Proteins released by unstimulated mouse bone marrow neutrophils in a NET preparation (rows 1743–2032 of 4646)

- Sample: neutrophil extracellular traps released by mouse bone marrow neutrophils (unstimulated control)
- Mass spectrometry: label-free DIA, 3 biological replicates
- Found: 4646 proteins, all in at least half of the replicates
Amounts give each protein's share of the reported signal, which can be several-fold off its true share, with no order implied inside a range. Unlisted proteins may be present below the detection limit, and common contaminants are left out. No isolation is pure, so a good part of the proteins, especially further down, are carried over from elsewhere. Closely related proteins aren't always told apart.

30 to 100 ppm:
- Abce1 — annotated in: cytoplasm and mitochondrion
- Abhd5 — annotated in: cytoplasm and lipid droplet
- Abraxas2 — annotated in: cytoplasm and nucleus
- Acaa2 — annotated in: mitochondrion
- Acat1 — annotated in: mitochondrion
- Acat2 — annotated in: cytoplasm and cytosol
- Aco1 — annotated in: cytoplasm and cytosol
- Acsl1 — annotated in: mitochondrion and peroxisome
- Actr1b — annotated in: cytoplasm and cytoskeleton
- Acy1 — annotated in: cytoplasm
- Adam10 — annotated in: cell membrane and Golgi
- Adgrg3 — annotated in: cell membrane
- Ahcyl1 — annotated in: endoplasmic reticulum and cytoplasm
- Aimp1 — annotated in: nucleus and cytoplasm
- Akr1b10
- Alad — annotated in: cytoplasm and cytosol
- Aldh4a1 — annotated in: mitochondrion
- Ap3m1 — annotated in: Golgi and cytoplasmic vesicle membrane
- Apip — annotated in: cytoplasm
- App — annotated in: cell membrane and membrane
- Aqp1 — annotated in: cell membrane
- Arhgap17 — annotated in: membrane and cytoplasm
- Armc8 — annotated in: nucleus and cytoplasm
- Armt1
- Asrgl1 — annotated in: cytoplasm
- Ass1 — annotated in: cytoplasm and cytosol
- Atg9a — annotated in: preautophagosomal structure membrane and cytoplasmic vesicle
- Atp6v1c1 — annotated in: cytoplasmic vesicle and secretory vesicle
- B4galnt1 — annotated in: Golgi
- Basp1 — annotated in: cell membrane and cell projection
- Bax — annotated in: mitochondrion and cytoplasm
- Bsg — annotated in: cell membrane and photoreceptor inner segment
- Bud31 — annotated in: nucleus
- Bzw2 — annotated in: cytoplasm
- Ccdc124 — annotated in: cytoplasm and cytoskeleton
- Ccdc88c — annotated in: cytoplasm and cell junction
- Ccdc93 — annotated in: early endosome
- Cdc40 — annotated in: nucleus
- Cdk2ap1/Cdk2ap2 — annotated in: nucleus and chromosome
- Cdkn2d — annotated in: nucleus and cytoplasm
- Ceacam1 — annotated in: cell membrane and lateral cell membrane
- Cherp — annotated in: cytoplasm and perinuclear region
- Clec12a — annotated in: cell membrane
- Commd3 — annotated in: cytoplasm and nucleus
- Comt — annotated in: cytoplasm and cell membrane
- Cops5 — annotated in: cytoplasm and cytosol
- Cox4i1 — annotated in: mitochondrion
- Cpox — annotated in: mitochondrion
- Cpsf3 — annotated in: nucleus
- Crot — annotated in: peroxisome
- Csde1 — annotated in: cytoplasm and stress granule
- Csf2ra — annotated in: membrane
- Csnk1a1 — annotated in: cytoplasm and cytoskeleton
- Ctbp2 — annotated in: nucleus and synapse
- Ctnnbl1 — annotated in: nucleus
- Cul1
- Cul2 — annotated in: nucleus
- Cyb5r4 — annotated in: endoplasmic reticulum
- Cyfip1 — annotated in: cytoplasm and perinuclear region
- Czib
- Dhrs11 — annotated in: secreted
- Dkc1 — annotated in: nucleus and nucleolus
- Dnajc7 — annotated in: cytoplasm and nucleus
- Dnajc9 — annotated in: nucleus and cytoplasm
- Dpp7 — annotated in: lysosome and cytoplasmic vesicle
- Dusp23 — annotated in: cytoplasm and cytosol
- Edf1 — annotated in: cytoplasm and nucleus
- Eef1e1 — annotated in: cytoplasm and nucleus
- Ehd4 — annotated in: early endosome membrane and recycling endosome membrane
- Eif2s3y
- Eif3j1/Eif3j2 — annotated in: cytoplasm
- Eif4g3
- Eipr1 — annotated in: Golgi
- Emd — annotated in: nucleus
- Eppk1/Plec — annotated in: cytoplasm and cytoskeleton
- Eps15l1 — annotated in: cell membrane and nucleus
- Etfa — annotated in: mitochondrion
- Exoc3 — annotated in: cytoplasm and perinuclear region
- Exoc4 — annotated in: midbody and midbody ring
- Exoc7 — annotated in: cytoplasm and cytosol
- F5 — annotated in: secreted
- Fadd — annotated in: cytoplasm
- Fam98b — annotated in: nucleus and cytoplasm
- Fbxo22 — annotated in: cytoplasm and myofibril
- Fcho2 — annotated in: membrane and clathrin-coated pit
- Fmo5 — annotated in: microsome membrane and endoplasmic reticulum
- Foxk1 — annotated in: nucleus and cytoplasm
- Fpr2 — annotated in: cell membrane
- Frrs1
- G3bp2 — annotated in: cytoplasm and stress granule
- Gabarap — annotated in: cytoplasmic vesicle and autophagosome membrane
- Gabpb1 — annotated in: nucleus
- Gale
- Galk2
- Galt
- Gatad2a — annotated in: nucleus and chromosome
- Gatad2b — annotated in: nucleus and chromosome
- Gcc2 — annotated in: cytoplasm and Golgi
- Gclc
- Get4 — annotated in: cytoplasm and cytosol
- Ggh — annotated in: secreted and extracellular space
- Gne — annotated in: cytoplasm and cytosol
- Gorab — annotated in: cytoplasm and Golgi
- Gpc1 — annotated in: cell membrane and endosome
- Gpr84 — annotated in: cell membrane
- Gtf2f1 — annotated in: nucleus
- Hectd3 — annotated in: cytoplasm and perinuclear region
- Hnrnpdl — annotated in: nucleus and cytoplasm
- Hpf1 — annotated in: chromosome and nucleus
- Hpx — annotated in: secreted
- Hsbp1 — annotated in: nucleus
- Hsph1 — annotated in: cytoplasm and nucleus
- Ifit1 — annotated in: cytoplasm
- Ilkap — annotated in: cytoplasm
- Ipo9 — annotated in: cytoplasm and nucleus
- Irak3 — annotated in: cytoplasm and nucleus
- Isg15 — annotated in: cytoplasm and secreted
- Kcmf1 — annotated in: cytoplasm and late endosome
- Klc1 — annotated in: cell projection and growth cone
- Kpna4 — annotated in: cytoplasm and nucleus
- Lactb2 — annotated in: mitochondrion
- Larp7 — annotated in: nucleus and nucleoplasm
- Lgals3bp — annotated in: secreted and extracellular space
- Lgals9 — annotated in: cytoplasm and nucleus
- Lig1 — annotated in: nucleus
- Lmnb2 — annotated in: nucleus
- Lpcat2 — annotated in: endoplasmic reticulum and Golgi
- Luc7l3 — annotated in: nucleus
- Lzic
- Map2k4 — annotated in: cytoplasm and nucleus
- Map7d1 — annotated in: cytoplasm and cytoskeleton
- Mapkapk3 — annotated in: nucleus and cytoplasm
- Mapre2 — annotated in: cytoplasm and cytoskeleton
- Mark2 — annotated in: cell membrane and lateral cell membrane
- Mbd2 — annotated in: nucleus and chromosome
- Mbnl2/Mbnl1 — annotated in: nucleus and cytoplasm
- Mdp1
- Mettl26
- Mgst1 — annotated in: endoplasmic reticulum and mitochondrion
- Mlkl — annotated in: cytoplasm and cell membrane
- Mob4 — annotated in: cytoplasm and perinuclear region
- Msh6 — annotated in: nucleus and chromosome
- Myo5a
- Naa10 — annotated in: cytoplasm and nucleus
- Nae1 — annotated in: cell membrane
- Ncapd2 — annotated in: nucleus and cytoplasm
- Ncstn — annotated in: membrane and cytoplasmic vesicle membrane
- Nek9 — annotated in: cytoplasm and nucleus
- Nelfcd — annotated in: nucleus
- Nfkb1 — annotated in: cytoplasm and nucleus
- Nfkb2 — annotated in: nucleus and cytoplasm
- Npepl1
- Nploc4 — annotated in: cytoplasm and cytosol
- Nrbp1 — annotated in: cytoplasm and cell cortex
- Nsun2 — annotated in: nucleus and nucleolus
- Nudt16l1 — annotated in: nucleus
- Nudt2
- Nxn — annotated in: cytoplasm and cytosol
- Ogdh — annotated in: mitochondrion and nucleus
- Orm1 — annotated in: secreted
- Ovgp1 — annotated in: cytoplasmic vesicle and secretory vesicle
- Oxct1 — annotated in: mitochondrion
- Pcbd2
- Pde12 — annotated in: mitochondrion
- Pds5b — annotated in: nucleus
- Pfdn5 — annotated in: nucleus
- Pgm3
- Phkg2
- Pik3cb — annotated in: cytoplasm and nucleus
- Pitpnb — annotated in: Golgi and endoplasmic reticulum
- Pitpnm1 — annotated in: cytoplasm and Golgi
- Pla2g4a — annotated in: cytoplasm and Golgi
- Plaur — annotated in: cell membrane and secreted
- Plcl2 — annotated in: cytoplasm
- Plekha2 — annotated in: cytoplasm and cell membrane
- Pml — annotated in: nucleus and nucleoplasm
- Pnn — annotated in: nucleus and cell junction
- Polr2a — annotated in: nucleus and cytoplasm
- Polr2b — annotated in: nucleus
- Por — annotated in: endoplasmic reticulum
- Ppme1
- Ppp1cc — annotated in: cytoplasm and nucleus
- Ppp1r12c — annotated in: cytoplasm and cytoskeleton
- Ppp1r18 — annotated in: cytoplasm and cytoskeleton
- Ppp2r2d — annotated in: cytoplasm
- Ppp4r1
- Ppp4r3a — annotated in: cytoplasm and cytoskeleton
- Ppwd1 — annotated in: nucleus
- Prcp — annotated in: lysosome
- Prdx3 — annotated in: mitochondrion and cytoplasm
- Prorsd1
- Prpf31 — annotated in: nucleus and cajal body
- Prpf4 — annotated in: nucleus
- Prpf40a — annotated in: nucleus
- Prps1
- Psmd10 — annotated in: cytoplasm and nucleus
- Psmg1 — annotated in: cytoplasm and endoplasmic reticulum
- Psph — annotated in: cytoplasm and cytosol
- Ptpn2 — annotated in: endoplasmic reticulum and nucleus
- Pzp — annotated in: secreted
- Rab10 — annotated in: cytoplasmic vesicle membrane and Golgi
- Rab27a — annotated in: membrane and melanosome
- Rab43 — annotated in: cytoplasmic vesicle and phagosome
- Rab4b — annotated in: cell membrane and early endosome membrane
- Rabggta
- Ralb — annotated in: cell membrane and midbody
- Ranbp9 — annotated in: cytoplasm and cell membrane
- Rap1gap2 — annotated in: cytoplasm
- Rap1gds1 — annotated in: cytoplasm and cytosol
- Rasa2 — annotated in: cell membrane
- Rassf5 — annotated in: cytoplasm and cytoskeleton
- Rbm10 — annotated in: nucleus
- Rbm15 — annotated in: nucleus and nucleoplasm
- Rbm25 — annotated in: nucleus and cytoplasm
- Rbm38 — annotated in: cytoplasm and cytosol
- Rbms1 — annotated in: nucleus
- Rcc1 — annotated in: nucleus and chromosome
- Rel — annotated in: nucleus
- Rfc4 — annotated in: nucleus
- Ripk1 — annotated in: cytoplasm and cell membrane
- Rnf20 — annotated in: nucleus
- Rnps1 — annotated in: nucleus and cytoplasm
- Rock2 — annotated in: cytoplasm and cell membrane
- Rp2 — annotated in: cell membrane and cell projection
- Rpa1 — annotated in: nucleus and pml body
- Rpn1 — annotated in: endoplasmic reticulum
- Rraga — annotated in: cytoplasm and nucleus
- RtcA — annotated in: nucleus and nucleoplasm
- RTRAF — annotated in: nucleus and cytoplasm
- Safb2 — annotated in: cytoplasm and nucleus
- Scamp2 — annotated in: Golgi and recycling endosome membrane
- Scamp3 — annotated in: membrane
- Sdha — annotated in: mitochondrion
- Serf2
- Sh2d3c — annotated in: cytoplasm and cell membrane
- Sh3glb1 — annotated in: cytoplasm and Golgi
- Sin3a — annotated in: nucleus and nucleolus
- Slc28a2 — annotated in: membrane and apicolateral cell membrane
- Smarcd2 — annotated in: nucleus
- Smarce1 — annotated in: nucleus
- Smchd1 — annotated in: chromosome
- Snx1 — annotated in: endosome membrane and Golgi
- Snx5 — annotated in: endosome and early endosome
- Snx9 — annotated in: cytoplasmic vesicle membrane and cell membrane
- Sorl1 — annotated in: Golgi and endosome membrane
- Spr — annotated in: cytoplasm
- Srp14 — annotated in: cytoplasm
- Stim1 — annotated in: cell membrane and endoplasmic reticulum
- Stk24 — annotated in: cytoplasm and nucleus
- Suds3 — annotated in: nucleus
- Swap70 — annotated in: cytoplasm and cell membrane
- Sypl1 — annotated in: cytoplasmic vesicle membrane and melanosome
- Tbc1d1 — annotated in: nucleus
- Tbcd — annotated in: cell junction and tight junction
- Tcirg1
- Themis2 — annotated in: nucleus and cytoplasm
- Thoc3 — annotated in: nucleus
- Tkfc
- Tle3 — annotated in: nucleus
- Tnfaip2
- Top2b — annotated in: nucleus and nucleolus
- Tpr — annotated in: nucleus and nuclear pore complex
- Tprg1l — annotated in: cytoplasmic vesicle and secretory vesicle
- Triobp — annotated in: nucleus and cytoplasm
- Trnt1 — annotated in: mitochondrion and cytoplasm
- Tsr2
- Ttc38
- Tuba8 — annotated in: cytoplasm and cytoskeleton
- Tut7 — annotated in: cytoplasm
- Tyms — annotated in: nucleus and cytoplasm
- Uba6
- Ube2h
- Ube2z — annotated in: cytoplasm and nucleus
- Ubqln2 — annotated in: cytoplasm and nucleus
- Ubtf — annotated in: nucleus and nucleolus
- Unc119 — annotated in: cytoplasm and cytoskeleton
- Unc13d — annotated in: cytoplasm and membrane
- Usp15 — annotated in: cytoplasm and nucleus
- Usp47 — annotated in: cytoplasm
- Vamp3 — annotated in: early endosome membrane and recycling endosome membrane
- Vbp1 — annotated in: cytoplasm and nucleus
- Vcpip1 — annotated in: nucleus and cytoplasm
- Vdac2 — annotated in: mitochondrion and membrane
- Vps28 — annotated in: cell membrane and late endosome membrane
- Vps4a — annotated in: late endosome membrane and midbody
- Wdr48 — annotated in: nucleus and cytoplasm
- Wdr5 — annotated in: nucleus
- Wdr81 — annotated in: early endosome membrane and late endosome membrane
- Ythdf1/Ythdf3 — annotated in: cytoplasm and p-body
- Zc3h4 — annotated in: chromosome